Title: NDUFAF8 (NADH dehydrogenase [ubiquinone] 1 alpha subcomplex assembly factor 8), Homo sapiens [A1L188]

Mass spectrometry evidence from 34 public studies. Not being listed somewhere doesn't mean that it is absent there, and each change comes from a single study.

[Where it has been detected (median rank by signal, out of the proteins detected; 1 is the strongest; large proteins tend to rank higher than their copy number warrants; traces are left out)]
• hippocampus: #2600 of 4800 (1 study)
• left ventricle: #3000 of 6200 (3 studies, 2200 to 4300)
• right atrium: #2900 of 5200 (1 study)
• HT-1080 cells: #3500 of 6900 (2 studies, 2200 to 4800)
• MV4-11 cells: #3600 of 7400 (1 study)
• left atrium: #3100 of 5300 (1 study)
• LNCaP cells: #4100 of 8800 (1 study)
• HepG2 cells: #4200 of 7300 (1 study)
• cerebral cortex: #3700 of 5600 (1 study)
• AML cells: #4000 of 6600 (1 study)
• PANC-1 cells: #4400 of 7800 (1 study)
• MM.1S cells: #4100 of 6900 (2 studies)
• SK-N-BE(2) cells: #4300 of 7600 (1 study)
• lymphoma cell lines: #4800 of 9100 (1 study)
• iPSC-derived dopaminergic neurons: #4800 of 8800 (1 study)
• MCF10A cells: #4100 of 6300 (1 study)
• MCF-7 cells: #4200 of 6700 (2 studies, 3900 to 4600)
• prefrontal cortex: #5100 of 8500 (1 study)
• PC-3 cells: #5600 of 9000 (1 study)
• NCI-H660 cells: #6000 of 9500 (1 study)

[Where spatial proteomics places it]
• mitochondrion: MRC-5 cells, fibroblasts

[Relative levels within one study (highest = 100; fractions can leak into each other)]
• SH-4 cells 100, SK-MEL-3 cells 95, G-361 cells 41, RPMI-7951 cells 33, down to A375 cells 26

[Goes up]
• day 7 of differentiation vs day 0 iPSCs — human Ff-I01 iPSCs differentiated into hepatocyte-like cells in 2D culture — 3.4-fold (n=3)
• day 9 of differentiation vs day 0 iPSCs — human Ff-I01 iPSCs differentiated into hepatocyte-like cells in 2D culture — 4.4-fold (n=3)
• day 11 of differentiation vs day 0 iPSCs — human Ff-I01 iPSCs differentiated into hepatocyte-like cells in 2D culture — 4-fold (n=3)
• day 13 of differentiation vs day 0 iPSCs — human Ff-I01 iPSCs differentiated into hepatocyte-like cells in 2D culture — 5.1-fold (n=3); this study has 2 more such comparisons
• 10 µM TCBPS vs DMSO (8 days) — in vitro differentiated human SGBS adipocytes — 1.6-fold (n=4)

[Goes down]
• riboflavin-deficient vs 1 µM riboflavin medium, 144 h — human A375 melanoma cells — 1.6-fold (n=5)
• TGS1 knockdown vs control shRNA — human acute myeloid leukaemia cells — 1.6-fold (n=3)
• gefitinib-resistant HCC827/GR vs parental HCC827 — human HCC827 lung adenocarcinoma cells — 1.8-fold (n=3)
• GTPBP8 knockout vs wild type — mitochondria isolated from human HEK293 cells — 1.5-fold (n=3)
• chronic heat stress 39 °C for 4 days vs 37 °C, Hsp90α knockout — human HEK293T cells — 1.6-fold (n=3)
• MG132 vs DMSO in complete medium — human HEK293T cells — 2.2-fold (n=4)
• MLN4924 vs DMSO in complete medium — human HEK293T cells — 1.7-fold (n=4)
• MG132 vs DMSO in cysteine-free medium — human HEK293T cells — 1.9-fold (n=4)
• Ngn2-induced neurons (18 days) vs hiPSCs — human hiPSC-derived Ngn2-induced neurons vs human hiPSCs — quantified only in hiPSC (n=2)
• A-83-01 vs no inhibitor, both with TGFb — human LX2 hepatic stellate cells — 1.8-fold (n=3)
• temozolomide for 6 days vs untreated — human U251 glioblastoma cells under continuous temozolomide treatment — 3.2-fold (n=5)

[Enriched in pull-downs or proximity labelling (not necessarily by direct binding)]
• NDUFAF5-HA pull-down vs mock — anti-HA pull-downs from cultured human cells — quantified only in NDUFAF5-HA (n=5)
• NDUFAF8-HA pull-down vs mock pull-down — anti-HA pull-downs from human cultured cells — quantified only in NDUFAF8-HA (n=4)
• NDUFAB1-FLAG pull-down vs wild-type control pull-down — anti-FLAG pull-downs from human HEK293T cells — quantified only in NDUFAB1-FLAG (n=3)